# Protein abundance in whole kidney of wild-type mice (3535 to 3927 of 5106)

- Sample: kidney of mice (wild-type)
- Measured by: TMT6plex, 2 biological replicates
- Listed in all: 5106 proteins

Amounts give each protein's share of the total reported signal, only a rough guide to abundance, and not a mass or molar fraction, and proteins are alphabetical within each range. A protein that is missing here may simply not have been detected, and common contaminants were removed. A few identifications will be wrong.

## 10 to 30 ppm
Aaas (Aladin); Abca9 (ATP-binding cassette sub-family A member 9); Ada (Adenosine deaminase); Adnp (Activity-dependent neuroprotector homeobox protein); Ado (2-aminoethanethiol dioxygenase); Afap1l2 (Actin filament-associated protein 1-like 2); Alkbh3 (Alpha-ketoglutarate-dependent dioxygenase alkB homolog 3); Alkbh7 (Alpha-ketoglutarate-dependent dioxygenase alkB homolog 7, mitochondrial); Ap3s2 (AP-3 complex subunit sigma-2); Araf (Serine/threonine-protein kinase A-Raf).
Arhgap27 (Rho GTPase-activating protein 27); Arhgef18 (Rho guanine nucleotide exchange factor 18); Arl15 (ADP-ribosylation factor-like protein 15); Armt1 (Damage-control phosphatase ARMT1); Atp1a2 (Sodium/potassium-transporting ATPase subunit alpha-2); Atp2a3 (Sarcoplasmic/endoplasmic reticulum calcium ATPase 3); Atrx (Transcriptional regulator ATRX); Aup1 (Lipid droplet-regulating VLDL assembly factor AUP1); Babam1 (BRISC and BRCA1-A complex member 1); Baiap2l2 (BAR/IMD domain-containing adapter protein 2-like 2).
Bpgm (Bisphosphoglycerate mutase); Brap (BRCA1-associated protein); Brd4 (Bromodomain-containing protein 4); Camk1 (Calcium/calmodulin-dependent protein kinase type 1); Cav1 (Caveolin-1); Cbx1 (Chromobox protein homolog 1); Ccdc12 (Coiled-coil domain-containing protein 12); Ccdc127 (Coiled-coil domain-containing protein 127); Cd300lg (CMRF35-like molecule 9); Cdc42bpa (Serine/threonine-protein kinase MRCK alpha).
Cdh15 (Cadherin-15); Cfap20 (Cilia- and flagella-associated protein 20); Chchd4 (Mitochondrial intermembrane space import and assembly protein 40); Chia (Acidic mammalian chitinase); Chm (Rab proteins geranylgeranyltransferase component A 1); Chpt1 (Cholinephosphotransferase 1); Ciao2b (Cytosolic iron-sulfur assembly component 2B); Cirbp (Cold-inducible RNA-binding protein); Cln5 (Bis(monoacylglycero)phosphate synthase CLN5); Clp1 (Polyribonucleotide 5'-hydroxyl-kinase Clp1).
Cnot9 (CCR4-NOT transcription complex subunit 9); Coa6 (Cytochrome c oxidase assembly factor 6 homolog); Col6a1 (Collagen alpha-1(VI) chain); Col7a1 (Collagen alpha-1(VII) chain); Colec12 (Collectin-12); Colgalt1 (Procollagen galactosyltransferase 1); Cox19 (Cytochrome c oxidase assembly protein COX19); Cox8a (Cytochrome c oxidase subunit 8A, mitochondrial); Cpsf2 (Cleavage and polyadenylation specificity factor subunit 2); Crnkl1 (Crooked neck-like protein 1).
Csk (Tyrosine-protein kinase CSK); Cstf1 (Cleavage stimulation factor subunit 1); Cwc22 (Pre-mRNA-splicing factor CWC22 homolog); Cyfip2 (Cytoplasmic FMR1-interacting protein 2); Cyld (Ubiquitin carboxyl-terminal hydrolase CYLD); Cyth3 (Cytohesin-3); Ddhd2 (Triacylglycerol hydrolase DDHD2); Ddx18 (ATP-dependent RNA helicase DDX18); Ddx20 (Probable ATP-dependent RNA helicase DDX20); Ddx46 (Probable ATP-dependent RNA helicase DDX46).
Degs1 (Sphingolipid delta(4)-desaturase DES1); Dhx29 (ATP-dependent RNA helicase DHX29); Dip2a (Disco-interacting protein 2 homolog A); Dnajb1 (DnaJ homolog subfamily B member 1); Dnajb2 (DnaJ homolog subfamily B member 2); Dnajc2 (DnaJ homolog subfamily C member 2); Dnmt1 (DNA (cytosine-5)-methyltransferase 1); Dtd2 (D-aminoacyl-tRNA deacylase 2); Dusp3 (Dual specificity protein phosphatase 3); Dync1li2 (Cytoplasmic dynein 1 light intermediate chain 2).
Dynlt1 (Dynein light chain Tctex-type 1); Elac2 (Zinc phosphodiesterase ELAC protein 2); Elmo3 (Engulfment and cell motility protein 3); Emc4 (ER membrane protein complex subunit 4); Eogt (EGF domain-specific O-linked N-acetylglucosamine transferase); Exosc2 (Exosome complex component RRP4); Fadd (FAS-associated death domain protein); Fbln5 (Fibulin-5); Fgf1 (Fibroblast growth factor 1); Fmc1 (Protein FMC1 homolog).
Fmo4 (Dimethylaniline monooxygenase [N-oxide-forming] 4); Fnbp1l (Formin-binding protein 1-like); Fndc3b (Fibronectin type III domain-containing protein 3B); Frk (Tyrosine-protein kinase FRK); Fxr2 (RNA-binding protein FXR2); Galnt13 (Polypeptide N-acetylgalactosaminyltransferase 13); Gar1 (H/ACA ribonucleoprotein complex subunit 1); Get4 (Golgi to ER traffic protein 4 homolog); Gna14 (Guanine nucleotide-binding protein subunit alpha-14); Gnao1 (Guanine nucleotide-binding protein G(o) subunit alpha).
Golph3 (Golgi phosphoprotein 3); Gosr1 (Golgi SNAP receptor complex member 1); Gosr2 (Golgi SNAP receptor complex member 2); Grcc10 (Protein C10); Gsdmc2 (Gasdermin-C2); Gsta1 (Glutathione S-transferase A1); Gtf2f1 (General transcription factor IIF subunit 1); Gtf3c1 (General transcription factor 3C polypeptide 1); H2-K1 (H-2 class I histocompatibility antigen, K-B alpha chain); H3-5 (Histone H3.3C).
Hat1 (Histone acetyltransferase type B catalytic subunit); Heph (Hephaestin); Herc2 (E3 ubiquitin-protein ligase HERC2); Hnf1a (Hepatocyte nuclear factor 1-alpha); Hook2 (Protein Hook homolog 2); Hsd3b3 (3 beta-hydroxysteroid dehydrogenase/Delta 5-->4-isomerase type 3); Hycc2 (Hyccin 2); Hypk (Huntingtin-interacting protein K); Icam2 (Intercellular adhesion molecule 2); Ift122 (Intraflagellar transport protein 122 homolog).
Ift172 (Intraflagellar transport protein 172 homolog); Igf2bp1 (Insulin-like growth factor 2 mRNA-binding protein 1); Ik (Protein Red); Ints3 (Integrator complex subunit 3); Islr (Immunoglobulin superfamily containing leucine-rich repeat protein); Iws1 (Protein IWS1 homolog); Kifap3 (Kinesin-associated protein 3); Lama2 (Laminin subunit alpha-2); Lcn2 (Neutrophil gelatinase-associated lipocalin); Leo1 (RNA polymerase-associated protein LEO1).
Lig3 (DNA ligase 3); Lmf1 (Lipase maturation factor 1); Lrch4 (Leucine-rich repeat and calponin homology domain-containing protein 4); Lrrc19 (Leucine-rich repeat-containing protein 19); Lrrfip2 (Leucine-rich repeat flightless-interacting protein 2); Lsm3 (U6 snRNA-associated Sm-like protein LSm3); Ly6c1 (Lymphocyte antigen 6C1); Maged1 (Melanoma-associated antigen D1); Map1b (Microtubule-associated protein 1B); Map1lc3b (Microtubule-associated protein 1 light chain 3 beta).
Map3k5 (Mitogen-activated protein kinase kinase kinase 5); Map4k3 (Mitogen-activated protein kinase kinase kinase kinase 3); Mapda (N6-Methyl-AMP deaminase); Marcks (Myristoylated alanine-rich C-kinase substrate); Mars2 (Methionine--tRNA ligase, mitochondrial); Mcm2 (DNA replication licensing factor MCM2); Meak7 (MTOR-associated protein MEAK7); Med23 (Mediator of RNA polymerase II transcription subunit 23); Metap1d (Methionine aminopeptidase 1D, mitochondrial); Mfap4 (Microfibril-associated glycoprotein 4).
Mfsd10 (Major facilitator superfamily domain-containing protein 10); Mindy3 (Ubiquitin carboxyl-terminal hydrolase MINDY-3); Mocs2 (Molybdopterin synthase catalytic subunit); Mre11 (Double-strand break repair protein MRE11); Mrpl57 (Large ribosomal subunit protein mL63); Mrps12 (Small ribosomal subunit protein uS12m); Mtif3 (Translation initiation factor IF-3, mitochondrial); Mtr (Methionine synthase); Mtres1 (Mitochondrial transcription rescue factor 1); Mup2 (Major urinary protein 2).
Myo9b (Unconventional myosin-IXb); Nat2 (Arylamine N-acetyltransferase 2); Nat8f3 (N-acetyltransferase family 8 member 3); Nck2 (Cytoplasmic protein NCK2); Nol3 (Nucleolar protein 3); Nudt16l1 (Tudor-interacting repair regulator protein); Nudt7 (Peroxisomal coenzyme A diphosphatase NUDT7); Nup43 (Nucleoporin Nup43); Nup85 (Nuclear pore complex protein Nup85); P01631 (Ig kappa chain V-II region 26-10).
P3h1 (Prolyl 3-hydroxylase 1); Pacc1 (Proton-activated chloride channel); Paqr9 (Membrane progesterone receptor epsilon); Pard3 (Partitioning defective 3 homolog); Paxbp1 (PAX3- and PAX7-binding protein 1); Pde4c (3',5'-cyclic-AMP phosphodiesterase 4C); Piezo1 (Piezo-type mechanosensitive ion channel component 1); Pigu (GPI-anchor transamidase component PIGU); Pik3cb (Phosphatidylinositol 4,5-bisphosphate 3-kinase catalytic subunit beta isoform); Pikfyve (1-phosphatidylinositol 3-phosphate 5-kinase).
Pip4k2a (Phosphatidylinositol 5-phosphate 4-kinase type-2 alpha); Plod1 (Procollagen-lysine,2-oxoglutarate 5-dioxygenase 1); Plp2 (Proteolipid protein 2); Plscr1 (Phospholipid scramblase 1); Plscr3 (Phospholipid scramblase 3); Pofut2 (GDP-fucose protein O-fucosyltransferase 2); Poglut1 (Protein O-glucosyltransferase 1); Polr2e (DNA-directed RNA polymerases I, II, and III subunit RPABC1); Ppp1r8 (Nuclear inhibitor of protein phosphatase 1); Ppp2r2d (Serine/threonine-protein phosphatase 2A 55 kDa regulatory subunit B delta isoform).
Ppp6r3 (Serine/threonine-protein phosphatase 6 regulatory subunit 3); Prmt6 (Protein arginine N-methyltransferase 6); Prorp (Mitochondrial ribonuclease P catalytic subunit); Prpf19 (Pre-mRNA-processing factor 19); Prpf38a (Pre-mRNA-splicing factor 38A); Prpf38b (Pre-mRNA-splicing factor 38B); Ptbp2 (Polypyrimidine tract-binding protein 2); Ptdss1 (Phosphatidylserine synthase 1); Ptpn1 (Tyrosine-protein phosphatase non-receptor type 1); Ptprc (Receptor-type tyrosine-protein phosphatase C).
Ptrhd1 (Putative peptidyl-tRNA hydrolase PTRHD1); Pus10 (tRNA pseudouridine synthase Pus10); Pus7 (Pseudouridylate synthase 7 homolog); Pxk (PX domain-containing protein kinase-like protein); Pym1 (Partner of Y14 and mago); R3hcc1l (Coiled-coil domain-containing protein R3HCC1L); Rab33b (Ras-related protein Rab-33B); Rab34 (Ras-related protein Rab-34); Rab4a (Ras-related protein Rab-4A); Rassf8 (Ras association domain-containing protein 8).
Rbfox2 (RNA binding protein fox-1 homolog 2); Rhof (Rho-related GTP-binding protein RhoF); Rnf2 (E3 ubiquitin-protein ligase RING2); Rnf40 (E3 ubiquitin-protein ligase BRE1B); Rpa3 (Replication protein A 14 kDa subunit); Rpp25l (Ribonuclease P protein subunit p25-like protein); S100a9 (Protein S100-A9); Sdhaf4 (Succinate dehydrogenase assembly factor 4, mitochondrial); Sec14l1 (SEC14-like protein 1); Sel1l (Protein sel-1 homolog 1).
Selenom (Selenoprotein M); Serpina3k (Serine protease inhibitor A3K); Sh3bp1 (SH3 domain-binding protein 1); Sh3glb2 (Endophilin-B2); Siae (Sialate O-acetylesterase); Sigirr (Single Ig IL-1-related receptor); Sin3a (Paired amphipathic helix protein Sin3a); Slc25a17 (Peroxisomal membrane protein PMP34); Slc25a40 (Mitochondrial glutathione transporter SLC25A40); Slc29a1 (Equilibrative nucleoside transporter 1).
Slc2a4 (Solute carrier family 2, facilitated glucose transporter member 4); Slc34a3 (Sodium-dependent phosphate transport protein 2C); Slc35b2 (Adenosine 3'-phospho 5'-phosphosulfate transporter 1); Slc9a1 (Sodium/hydrogen exchanger 1); Smad2 (Mothers against decapentaplegic homolog 2); Smad4 (Mothers against decapentaplegic homolog 4); Smarcd2 (SWI/SNF-related matrix-associated actin-dependent regulator of chromatin subfamily D member 2); Smg5 (Nonsense-mediated mRNA decay factor SMG5); Smim1 (Small integral membrane protein 1); Snrpb2 (U2 small nuclear ribonucleoprotein B'').
Snx30 (Sorting nexin-30); Spart (Spartin); Spcs1 (Signal peptidase complex subunit 1); Specc1l (Cytospin-A); Spp2 (Secreted phosphoprotein 24); Src (Proto-oncogene tyrosine-protein kinase Src); Srp9 (Signal recognition particle 9 kDa protein); Stag1 (Cohesin subunit SA-1); Stambp (STAM-binding protein); Stau1 (Double-stranded RNA-binding protein Staufen homolog 1).
Sult1a1 (Sulfotransferase 1A1); Sult1b1 (Sulfotransferase 1B1); Synrg (Synergin gamma); Tanc1 (Protein TANC1); Taok1 (Serine/threonine-protein kinase TAO1); Taok3 (Serine/threonine-protein kinase TAO3); Tax1bp1 (Tax1-binding protein 1 homolog); Tbl1x (F-box-like/WD repeat-containing protein TBL1X); Tcea3 (Transcription elongation factor A protein 3); Tdrd3 (Tudor domain-containing protein 3).
Tecpr1 (Tectonin beta-propeller repeat-containing protein 1); Tfip11 (Tuftelin-interacting protein 11); Thbd (Thrombomodulin); Timm22 (Mitochondrial import inner membrane translocase subunit Tim22); Tmem165 (Putative divalent cation/proton antiporter TMEM165); Tmem168 (Transmembrane protein 168); Tmem176b (Transmembrane protein 176B); Tmem205 (Transmembrane protein 205); Tmem214 (Transmembrane protein 214); Tmem65 (Transmembrane protein 65).
Tmtc3 (Protein O-mannosyl-transferase TMTC3); Tmx4 (Thioredoxin-related transmembrane protein 4); Tomm20 (Mitochondrial import receptor subunit TOM20 homolog); Tomm5 (Mitochondrial import receptor subunit TOM5 homolog); Tomm6 (Mitochondrial import receptor subunit TOM6 homolog); Tor1a (Torsin-1A); Tp53bp2 (Apoptosis-stimulating of p53 protein 2); Tpd52l1 (Tumor protein D53); Tprkb (EKC/KEOPS complex subunit Tprkb); Trabd (TraB domain-containing protein).
Trappc12 (Trafficking protein particle complex subunit 12); Trappc2 (Trafficking protein particle complex subunit 2); Trmt10c (tRNA methyltransferase 10 homolog C); Tubb6 (Tubulin beta-6 chain); Twf2 (Twinfilin-2); Tyms (Thymidylate synthase); Tysnd1 (Peroxisomal leader peptide-processing protease); Ubac2 (Ubiquitin-associated domain-containing protein 2); Ube2d1 (Ubiquitin-conjugating enzyme E2 D1); Ube2v1 (Ubiquitin-conjugating enzyme E2 variant 1).
Ubxn1 (UBX domain-containing protein 1); Ubxn7 (UBX domain-containing protein 7); Ugt1a6 (UDP-glucuronosyltransferase 1A6); Ugt2a3 (UDP-glucuronosyltransferase 2A3); Uqcc2 (Ubiquinol-cytochrome c reductase complex assembly factor 2); Ush1c (Harmonin); Vkorc1 (Vitamin K epoxide reductase complex subunit 1); Vti1b (Vesicle transport through interaction with t-SNAREs homolog 1B); Wdr91 (WD repeat-containing protein 91); Wwox (WW domain-containing oxidoreductase).
Ybx3 (Y-box-binding protein 3); Zhx3 (Zinc fingers and homeoboxes protein 3); Znf512 (Zinc finger protein 512); Znfx1 (NFX1-type zinc finger-containing protein 1); Zzef1 (Zinc finger ZZ-type and EF-hand domain-containing protein 1).

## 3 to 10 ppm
Abca13 (ATP-binding cassette sub-family A member 13); Abi2 (Abl interactor 2); Agfg2 (Arf-GAP domain and FG repeat-containing protein 2); Akap10 (A-kinase anchor protein 10, mitochondrial); Appl2 (DCC-interacting protein 13-beta); Arpp19 (cAMP-regulated phosphoprotein 19); Baiap2l1 (BAR/IMD domain-containing adapter protein 2-like 1); Brd3 (Bromodomain-containing protein 3); Bud31 (Protein BUD31 homolog); Calcoco1 (Calcium-binding and coiled-coil domain-containing protein 1); Cast (Calpastatin); Cbfb (Core-binding factor subunit beta); Ccz1 (Vacuolar fusion protein CCZ1 homolog); Cd36 (Platelet glycoprotein 4); Cnpy4 (Protein canopy homolog 4); Cwf19l1 (CWF19-like protein 1); Dlg3 (Disks large homolog 3); Dnajb14 (DnaJ homolog subfamily B member 14); Dnajc10 (DnaJ homolog subfamily C member 10); Dpt (Dermatopontin); Efemp1 (EGF-containing fibulin-like extracellular matrix protein 1); Emilin1 (EMILIN-1); Epm2aip1 (EPM2A-interacting protein 1); Exd2 (Exonuclease 3'-5' domain-containing protein 2); Fam3a (Protein FAM3A); Fbxl15 (F-box/LRR-repeat protein 15).
Fbxo7 (F-box only protein 7); Fmn1 (Formin-1); Fmnl3 (Formin-like protein 3); Gabpa (GA-binding protein alpha chain); Hmox1 (Heme oxygenase 1); Ints14 (Integrator complex subunit 14); Ints4 (Integrator complex subunit 4); Itga7 (Integrin alpha-7); Kif3b (Kinesin-like protein KIF3B); Kifbp (KIF-binding protein); Lamtor5 (Ragulator complex protein LAMTOR5); Larp4 (La-related protein 4); Ltf (Lactotransferrin); Ly6a (Lymphocyte antigen 6A-2/6E-1); Mff (Mitochondrial fission factor); Mical1 ([F-actin]-monooxygenase MICAL1); Msto1 (Protein misato homolog 1); Mttp (Microsomal triglyceride transfer protein large subunit); Nos3 (Nitric oxide synthase 3); Papola (Poly(A) polymerase alpha); Pcif1 (mRNA (2'-O-methyladenosine-N(6)-)-methyltransferase); Pdlim3 (PDZ and LIM domain protein 3); Pgghg (Protein-glucosylgalactosylhydroxylysine glucosidase); Pggt1b (Geranylgeranyl transferase type-1 subunit beta); Plekhf2 (Pleckstrin homology domain-containing family F member 2); Pptc7 (Protein phosphatase PTC7 homolog).
Prrc2c (Protein PRRC2C); Ptpn2 (Tyrosine-protein phosphatase non-receptor type 2); Qsox1 (Sulfhydryl oxidase 1); Rad50 (DNA repair protein RAD50); Rap2a (Ras-related protein Rap-2a); Reep6 (Receptor expression-enhancing protein 6); Rell1 (RELT-like protein 1); Reps1 (RalBP1-associated Eps domain-containing protein 1); Rictor (Rapamycin-insensitive companion of mTOR); RO60 (RNA-binding protein Ro60); Scaf8 (SR-related and CTD-associated factor 8); Scnn1b (Epithelial sodium channel subunit beta); Sdhaf2 (Succinate dehydrogenase assembly factor 2, mitochondrial); Sema4d (Semaphorin-4D); Setd2 (Histone-lysine N-methyltransferase SETD2); Sgpp1 (Sphingosine-1-phosphate phosphatase 1); Slc1a1 (Excitatory amino acid transporter 3); Slco4c1 (Solute carrier organic anion transporter family member 4C1); Smoc2 (SPARC-related modular calcium-binding protein 2); Snap29 (Synaptosomal-associated protein 29); Sqstm1 (Sequestosome-1); Srbd1 (S1 RNA-binding domain-containing protein 1); Srp14 (Signal recognition particle 14 kDa protein); Srp19 (Signal recognition particle 19 kDa protein); Stag2 (Cohesin subunit SA-2); Stk4 (Serine/threonine-protein kinase 4).
Stom (Stomatin); Strn (Striatin); Sult1c1 (Sulfotransferase 1C1); Tacc1 (Transforming acidic coiled-coil-containing protein 1); Tbc1d4 (TBC1 domain family member 4); Tdrkh (Tudor and KH domain-containing protein); Them6 (Protein THEM6); Tnc (Tenascin); Tomm34 (Mitochondrial import receptor subunit TOM34); Top2b (DNA topoisomerase 2-beta); Ttc7a (Tetratricopeptide repeat protein 7A); Tubal3 (Tubulin alpha chain-like 3); Tvp23b (Golgi apparatus membrane protein TVP23 homolog B); Txnrd2 (Thioredoxin reductase 2, mitochondrial); Ube2j1 (Ubiquitin-conjugating enzyme E2 J1); Ubxn4 (UBX domain-containing protein 4); Vamp5 (Vesicle-associated membrane protein 5); Wdr45 (WD repeat domain phosphoinositide-interacting protein 4); Znf207 (BUB3-interacting and GLEBS motif-containing protein ZNF207); Zw10 (Centromere/kinetochore protein zw10 homolog).